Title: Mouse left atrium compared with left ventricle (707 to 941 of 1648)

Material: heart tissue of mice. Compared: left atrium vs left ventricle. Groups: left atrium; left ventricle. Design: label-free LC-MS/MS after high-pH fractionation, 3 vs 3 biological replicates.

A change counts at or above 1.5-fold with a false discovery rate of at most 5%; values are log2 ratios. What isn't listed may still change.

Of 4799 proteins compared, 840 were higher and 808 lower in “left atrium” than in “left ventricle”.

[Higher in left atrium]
gene,name,log2 fold change,same direction in,q
Smpd4,Sphingomyelin phosphodiesterase 4,+1.2,3/3,0.02
Tecr,"trans-2,3-enoyl-CoA reductase",+1.2,3/3,0.004
Wdr44,WD repeat-containing protein 44,+1.2,3/3,0.002
Vcan,versican,+1.2,3/3,0.002
Pgm3,Phosphoacetylglucosamine mutase,+1.2,3/3,0.0005
Odr4,Protein odr-4 homolog,+1.2,3/3,0.006
Svil,Supervillin,+1.2,3/3,0.001
Dpep1,Dipeptidase 1,+1.2,3/3,0.0004
Stk3,Serine/threonine-protein kinase 3,+1.2,3/3,0.005
Cd34,Hematopoietic progenitor cell antigen CD34,+1.2,3/3,0.0008
Pigk,"phosphatidylinositol glycan anchor biosynthesis, class K",+1.2,3/3,0.02
Dock7,dedicator of cytokinesis 7,+1.2,3/3,0.004
Gba1,Lysosomal acid glucosylceramidase,+1.2,3/3,0.009
Pnp,purine-nucleoside phosphorylase,+1.2,3/3,0.002
App,Amyloid-beta precursor protein,+1.2,3/3,0.02
Plcd3,"1-phosphatidylinositol 4,5-bisphosphate phosphodiesterase delta-3",+1.2,3/3,0.01
Wdr6,tRNA (34-2'-O)-methyltransferase regulator WDR6,+1.2,3/3,0.02
Cope,Coatomer subunit epsilon,+1.2,3/3,0.001
Ncbp3,Nuclear cap-binding protein subunit 3,+1.2,3/3,0.01
Tgfbi,Transforming growth factor-beta-induced protein ig-h3,+1.2,3/3,0.001
Tmem11,"Transmembrane protein 11, mitochondrial",+1.2,3/3,0.008
Acin1,Apoptotic chromatin condensation inducer in the nucleus,+1.2,3/3,0.04
Rgs10,Regulator of G-protein signaling 10,+1.2,3/3,0.01
Ssu72,RNA polymerase II subunit A C-terminal domain phosphatase SSU72,+1.2,3/3,0.03
Copb1,Coatomer subunit beta,+1.2,3/3,0.0009
Tcap,Telethonin,+1.2,3/3,0.001
Wdsub1,"WD repeat, SAM and U-box domain-containing protein 1",+1.2,3/3,0.007
Tnpo1,Transportin-1,+1.2,3/3,0.002
Rgs6,regulator of G-protein signaling 6,+1.2,3/3,0.002
Mtus2,Microtubule-associated tumor suppressor candidate 2 homolog,+1.2,3/3,0.009
Paox,Peroxisomal N(1)-acetyl-spermine/spermidine oxidase,+1.2,3/3,0.006
Rab6a,Ras-related protein Rab-6A,+1.2,3/3,0.0008
Uqcr10,Cytochrome b-c1 complex subunit 9,+1.2,3/3,0.03
Dhrs7,Dehydrogenase/reductase SDR family member 7,+1.2,3/3,0.0007
Cavin3,Caveolae-associated protein 3,+1.2,3/3,0.0009
Cops6,COP9 signalosome complex subunit 6,+1.1,3/3,0.003
Capza1,"capping protein (actin filament) muscle Z-line, alpha 1",+1.1,3/3,0.001
Tcn2,Transcobalamin-2,+1.1,3/3,0.03
Actg1,"Actin, cytoplasmic 2",+1.1,3/3,0.01
Copg1,Coatomer subunit gamma-1,+1.1,3/3,0.0007
Lnpep,Leucyl-cystinyl aminopeptidase,+1.1,3/3,0.004
Cav2,Caveolin-2,+1.1,3/3,0.004
Abhd16a,Phosphatidylserine lipase ABHD16A,+1.1,3/3,0.003
Rpp30,Ribonuclease P protein subunit p30,+1.1,3/3,0.02
Cdkn2c,Cyclin-dependent kinase 4 inhibitor C,+1.1,3/3,0.01
Isg15,Ubiquitin-like protein ISG15,+1.1,3/3,0.03
Rpl3,Large ribosomal subunit protein uL3,+1.1,3/3,0.0002
Gda,Guanine deaminase,+1.1,3/3,0.01
Stx5,Syntaxin-5,+1.1,3/3,0.003
Tax1bp3,Tax1-binding protein 3,+1.1,3/3,0.02
Itpr1,"Inositol 1,4,5-trisphosphate-gated calcium channel ITPR1",+1.1,3/3,0.04
Gorasp2,Golgi reassembly-stacking protein 2,+1.1,3/3,0.002
Tmx4,Thioredoxin-related transmembrane protein 4,+1.1,3/3,0.003
Abracl,ABRA C-terminal like,+1.1,3/3,0.03
Gsn,Gelsolin,+1.1,3/3,0.0006
Rab14,Ras-related protein Rab-14,+1.1,3/3,0.0006
Raly,RNA-binding protein Raly,+1.1,3/3,0.002
Cog7,component of oligomeric golgi complex 7,+1.1,3/3,0.02
Atad5,ATPase family AAA domain-containing protein 5,+1.1,3/3,0.02
Ncln,BOS complex subunit NCLN,+1.1,3/3,0.006
Sptlc2,Serine palmitoyltransferase 2,+1.1,3/3,0.03
Ap2a1,AP-2 complex subunit alpha-1,+1.1,3/3,0.0008
Sdf4,45 kDa calcium-binding protein,+1.1,3/3,0.03
Nrbp1,Nuclear receptor-binding protein,+1.1,3/3,0.005
Mbl1,mannose-binding lectin (protein A) 1,+1.1,3/3,0.03
Cp,Ceruloplasmin,+1.1,3/3,0.006
Gstm5,Glutathione S-transferase Mu 5,+1.1,3/3,0.0006
Sdf2l1,Stromal cell-derived factor 2-like protein 1,+1.1,3/3,0.005
Adcy6,adenylate cyclase 6,+1.1,3/3,0.004
Creld2,Protein disulfide isomerase Creld2,+1.1,3/3,0.01
Nipsnap3b,Protein NipSnap homolog 3B,+1.1,3/3,0.009
Apeh,acylpeptide hydrolase,+1.1,3/3,0.0008
Cpd,Carboxypeptidase D,+1.1,3/3,0.01
Pcdh7,protocadherin 7,+1.1,3/3,0.007
Ca1,Carbonic anhydrase 1,+1.1,3/3,0.02
P3h1,leprecan 1,+1.1,3/3,0.002
Rabac1,Prenylated Rab acceptor protein 1,+1.1,3/3,0.007
Sod3,Extracellular superoxide dismutase [Cu-Zn],+1.1,3/3,0.004
Isyna1,Inositol-3-phosphate synthase 1,+1.1,3/3,0.004
Npc1,NPC intracellular cholesterol transporter 1,+1.1,3/3,0.005
Bcs1l,Mitochondrial chaperone BCS1,+1.1,3/3,0.007
Txndc5,Thioredoxin domain-containing protein 5,+1.1,3/3,0.0007
Pecam1,Platelet endothelial cell adhesion molecule,+1.1,3/3,0.002
C3,Complement C3,+1.1,3/3,0.002
Eogt,EGF domain-specific O-linked N-acetylglucosamine transferase,+1.1,3/3,0.04
Gmppb,Mannose-1-phosphate guanylyltransferase catalytic subunit beta,+1.1,3/3,0.002
Blvrb,Flavin reductase (NADPH),+1.1,3/3,0.007
Ganab,Neutral alpha-glucosidase AB,+1.1,3/3,0.002
Erap1,Endoplasmic reticulum aminopeptidase 1,+1.1,3/3,0.001
Stx6,Syntaxin-6,+1.1,3/3,0.01
Lrp1,low density lipoprotein receptor-related protein 1,+1.1,3/3,0.0005
Vwf,Von Willebrand factor homolog,+1.1,3/3,0.005
Prxl2a,Peroxiredoxin-like 2A,+1.1,3/3,0.03
C5,Complement C5,+1.0,3/3,0.002
Itih4,"inter alpha-trypsin inhibitor, heavy chain 4",+1.0,3/3,0.01
Rasa1,RAS p21 protein activator 1,+1.0,3/3,0.02
Ilf2,Interleukin enhancer-binding factor 2,+1.0,3/3,0.003
Pik3r4,Phosphoinositide 3-kinase regulatory subunit 4,+1.0,3/3,0.01
Trabd,TraB domain-containing protein,+1.0,3/3,0.01
Snca,Alpha-synuclein,+1.0,3/3,0.01
Eml2,Echinoderm microtubule-associated protein-like 2,+1.0,3/3,0.0008
Psmd5,26S proteasome non-ATPase regulatory subunit 5,+1.0,3/3,0.001
Rab24,Ras-related protein Rab-24,+1.0,3/3,0.03
Nup58,Nucleoporin p58/p45,+1.0,3/3,0.009
Slc3a2,Amino acid transporter heavy chain SLC3A2,+1.0,3/3,0.008
Numa1,Nuclear mitotic apparatus protein 1,+1.0,3/3,0.002
C8a,Complement component C8 alpha chain,+1.0,3/3,0.01
Hacd3,Very-long-chain (3R)-3-hydroxyacyl-CoA dehydratase 3,+1.0,3/3,0.03
Tbcel,Tubulin-specific chaperone cofactor E-like protein,+1.0,3/3,0.007
Arhgap1,Rho GTPase activating protein 1,+1.0,3/3,0.002
Pbdc1,Protein PBDC1,+1.0,3/3,0.04
Mapk12,Mitogen-activated protein kinase 12,+1.0,3/3,0.009
Uap1,UDP-N-acetylglucosamine pyrophosphorylase 1,+1.0,3/3,0.003
Pdxdc1,Pyridoxal-dependent decarboxylase domain-containing protein 1,+1.0,3/3,0.006
Sec31a,Protein transport protein Sec31A,+1.0,3/3,0.001
Stx16,Syntaxin-16,+1.0,3/3,0.01
Vps45,Vacuolar protein sorting-associated protein 45,+1.0,3/3,0.007
Myof,Myoferlin,+1.0,3/3,0.004

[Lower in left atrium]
symbol,protein,log2 fold change,same direction in,q
Gpd1l,Glycerol-3-phosphate dehydrogenase 1-like protein,-1.1,3/3,0.001
Tcaim,"T cell activation inhibitor, mitochondrial",-1.1,3/3,0.002
Atpaf2,ATP synthase mitochondrial F1 complex assembly factor 2,-1.1,3/3,0.006
Oxnad1,Oxidoreductase NAD-binding domain-containing protein 1,-1.1,3/3,0.0005
Pptc7,Protein phosphatase PTC7 homolog,-1.1,3/3,0.002
Sccpdh,Saccharopine dehydrogenase-like oxidoreductase,-1.1,3/3,0.0005
Rpl34,Large ribosomal subunit protein eL34,-1.1,3/3,0.007
Coq7,"NADPH-dependent 3-demethoxyubiquinone 3-hydroxylase, mitochondrial",-1.1,3/3,0.0008
Clybl,"Citramalyl-CoA lyase, mitochondrial",-1.1,3/3,0.0009
Mrm3,"rRNA methyltransferase 3, mitochondrial",-1.1,3/3,0.004
Mrps16,Small ribosomal subunit protein bS16m,-1.1,3/3,0.004
Nudt13,"NAD(P)H pyrophosphatase NUDT13, mitochondrial",-1.1,3/3,0.03
Clip1,CAP-Gly domain-containing linker protein 1,-1.1,3/3,0.0003
Atp5pb,"ATP synthase peripheral stalk subunit b, mitochondrial",-1.1,3/3,0.001
Mccc1,"Methylcrotonoyl-CoA carboxylase subunit alpha, mitochondrial",-1.1,3/3,0.0001
Kif3a,Kinesin-like protein KIF3A,-1.1,3/3,0.01
Fblim1,Filamin-binding LIM protein 1,-1.1,3/3,0.003
Acad11,"acyl-Coenzyme A dehydrogenase family, member 11",-1.1,3/3,0.001
Lipt2,"Octanoyl-[acyl-carrier-protein]:protein N-octanoyltransferase LIPT2, mitochondrial",-1.1,3/3,0.01
Acss1,"Acetyl-coenzyme A synthetase 2-like, mitochondrial",-1.1,3/3,0.0005
Emc7,Endoplasmic reticulum membrane protein complex subunit 7,-1.1,3/3,0.02
Dnaaf10,Dynein axonemal assembly factor 10,-1.1,3/3,0.03
Cacnb2,Voltage-dependent L-type calcium channel subunit beta-2,-1.1,3/3,0.004
Ttn,titin,-1.1,3/3,0.0001
Bloc1s1,Biogenesis of lysosome-related organelles complex 1 subunit 1,-1.1,3/3,0.006
Fbxo40,F-box only protein 40,-1.1,3/3,0.0008
Ubfd1,Ubiquitin domain-containing protein UBFD1,-1.1,3/3,0.01
Nfs1,Cysteine desulfurase,-1.1,3/3,0.001
Adk,Adenosine kinase,-1.1,3/3,0.0002
Rpl35a,Large ribosomal subunit protein eL33,-1.1,3/3,0.002
Gucy1a2,"guanylate cyclase 1, soluble, alpha 2",-1.1,3/3,0.01
Dmac2l,"ATP synthase subunit s, mitochondrial",-1.1,3/3,0.001
Stau2,Double-stranded RNA-binding protein Staufen homolog 2,-1.1,3/3,0.01
Fahd2a,"Oxaloacetate tautomerase Fahd2a, mitochondrial",-1.1,3/3,0.0004
Acox3,Peroxisomal acyl-coenzyme A oxidase 3,-1.1,3/3,0.02
Larp4,"La ribonucleoprotein domain family, member 4",-1.1,3/3,0.01
Sdha,"Succinate dehydrogenase [ubiquinone] flavoprotein subunit, mitochondrial",-1.1,3/3,0.0004
Uqcc1,Ubiquinol-cytochrome c reductase complex assembly factor 1,-1.1,3/3,0.02
Afg1l,AFG1-like ATPase,-1.1,3/3,0.0004
Rilp,Rab-interacting lysosomal protein,-1.1,3/3,0.002
Ndufb9,NADH dehydrogenase [ubiquinone] 1 beta subcomplex subunit 9,-1.1,3/3,0.02
Vps4a,Vacuolar protein sorting-associated protein 4A,-1.1,3/3,0.001
Nqo2,Ribosyldihydronicotinamide dehydrogenase [quinone],-1.1,3/3,0.0006
Chchd7,Coiled-coil-helix-coiled-coil-helix domain-containing protein 7,-1.1,3/3,0.0009
Scp2,Sterol carrier protein 2,-1.1,3/3,0.002
Dnajc28,DnaJ homolog subfamily C member 28,-1.1,3/3,0.002
Trim3,Tripartite motif-containing protein 3,-1.1,3/3,0.02
Ranbp10,RAN binding protein 10,-1.1,2/2,0.03
Gm43302,guanylate binding protein 6,-1.1,3/3,0.002
Wdr5,WD repeat-containing protein 5,-1.1,2/2,0.02
Pacsin2,Protein kinase C and casein kinase substrate in neurons protein 2,-1.1,3/3,0.001
Lage3,EKC/KEOPS complex subunit Lage3,-1.1,3/3,0.02
Lap3,Cytosol aminopeptidase,-1.1,3/3,0.0007
Apip,Methylthioribulose-1-phosphate dehydratase,-1.1,3/3,0.0004
Gadd45gip1,Large ribosomal subunit protein mL64,-1.1,3/3,0.007
Ssbp1,"Single-stranded DNA-binding protein, mitochondrial",-1.1,3/3,0.003
S100a1,S100 calcium binding protein A1,-1.1,3/3,0.004
Carnmt1,Carnosine N-methyltransferase,-1.0,3/3,0.009
Mapkapk3,MAP kinase-activated protein kinase 3,-1.0,2/2,0.01
Mrpl15,Large ribosomal subunit protein uL15m,-1.0,3/3,0.01
Gfm1,"Elongation factor G, mitochondrial",-1.0,3/3,0.0005
Mif,Macrophage migration inhibitory factor,-1.0,3/3,0.03
Emc3,ER membrane protein complex subunit 3,-1.0,3/3,0.01
Nrap,Nebulin-related-anchoring protein,-1.0,3/3,0.0005
Mrpl24,Large ribosomal subunit protein uL24m,-1.0,3/3,0.01
Nutf2,Nuclear transport factor 2,-1.0,3/3,0.003
Pdhx,"Pyruvate dehydrogenase protein X component, mitochondrial",-1.0,3/3,0.0006
Taco1,Translational activator of cytochrome c oxidase 1,-1.0,3/3,0.0005
Pars2,prolyl-tRNA synthetase (mitochondrial)(putative),-1.0,3/3,0.01
Pcbp2,Poly(rC)-binding protein 2,-1.0,3/3,0.003
Echdc3,"Enoyl-CoA hydratase domain-containing protein 3, mitochondrial",-1.0,3/3,0.002
Mrpl58,Large ribosomal subunit protein mL62,-1.0,3/3,0.006
Tmsb4x,Thymosin beta-4,-1.0,3/3,0.0005
Mylk,"myosin, light polypeptide kinase",-1.0,3/3,0.003
Ptgr2,Prostaglandin reductase 2,-1.0,3/3,0.0006
Acadl,"acyl-Coenzyme A dehydrogenase, long-chain",-1.0,3/3,0.0002
Nme2,Nucleoside diphosphate kinase B,-1.0,3/3,0.0007
Chchd4,Mitochondrial intermembrane space import and assembly protein 40,-1.0,3/3,0.005
Mrpl23,Large ribosomal subunit protein uL23m,-1.0,3/3,0.005
Ube2v2,Ubiquitin-conjugating enzyme E2 variant 2,-1.0,3/3,0.009
Idh3g,"Isocitrate dehydrogenase [NAD] subunit gamma 1, mitochondrial",-1.0,3/3,0.0001
Mecr,"Enoyl-[acyl-carrier-protein] reductase, mitochondrial",-1.0,3/3,0.0004
Pm20d2,Xaa-Arg dipeptidase,-1.0,3/3,0.002
Tars3,"Threonine--tRNA ligase 2, cytoplasmic",-1.0,3/3,0.001
Hsd17b10,hydroxysteroid (17-beta) dehydrogenase 10,-1.0,3/3,0.0003
Ccdc124,Coiled-coil domain-containing protein 124,-1.0,3/3,0.02
Slc25a22,Mitochondrial glutamate carrier 1,-1.0,3/3,0.002
Dbi,diazepam binding inhibitor,-1.0,3/3,0.008
Glud1,"Glutamate dehydrogenase 1, mitochondrial",-1.0,3/3,0.002
Lactb2,Endoribonuclease LACTB2,-1.0,3/3,0.007
Ndufaf4,NADH dehydrogenase [ubiquinone] 1 alpha subcomplex assembly factor 4,-1.0,3/3,0.004
Timm21,Mitochondrial import inner membrane translocase subunit Tim21,-1.0,3/3,0.002
Slc25a42,Mitochondrial coenzyme A transporter SLC25A42,-1.0,3/3,0.009
Dld,"Dihydrolipoyl dehydrogenase, mitochondrial",-1.0,3/3,0.0008
Mrpl30,Large ribosomal subunit protein uL30m,-1.0,3/3,0.001
Bola1,BolA-like protein 1,-1.0,3/3,0.002
Nudt9,"ADP-ribose pyrophosphatase, mitochondrial",-1.0,3/3,0.004
Fech,ferrochelatase,-1.0,3/3,0.0004
Lias,lipoic acid synthetase,-1.0,3/3,0.004
Clic5,Chloride intracellular channel protein 5,-1.0,3/3,0.002
Sucla2,"Succinate--CoA ligase [ADP-forming] subunit beta, mitochondrial",-1.0,3/3,0.0002
Pfdn2,Prefoldin subunit 2,-1.0,3/3,0.01
Cpped1,Serine/threonine-protein phosphatase CPPED1,-1.0,3/3,0.003
Gstz1,Maleylacetoacetate isomerase,-1.0,3/3,0.003
Jph1,Junctophilin-1,-1.0,3/3,0.01
Mrpl17,Large ribosomal subunit protein bL17m,-1.0,3/3,0.007
Nubpl,Iron-sulfur cluster transfer protein NUBPL,-1.0,3/3,0.003
Rps13,Small ribosomal subunit protein uS15,-1.0,3/3,0.002
Hk2,Hexokinase-2,-1.0,3/3,0.0003
Tomm70,Mitochondrial import receptor subunit TOM70,-1.0,3/3,0.0006
Ptges2,Prostaglandin E synthase 2,-1.0,3/3,0.004
Me1,NADP-dependent malic enzyme,-1.0,3/3,0.0009
Nipsnap2,glioblastoma amplified sequence,-1.0,3/3,0.0009
Znrd2,Protein ZNRD2,-1.0,2/2,0.02
Mydgf,Myeloid-derived growth factor,-1.0,3/3,0.01
Pdlim1,PDZ and LIM domain protein 1,-1.0,3/3,0.002
Acot8,Acyl-coenzyme A thioesterase 8,-1.0,3/3,0.008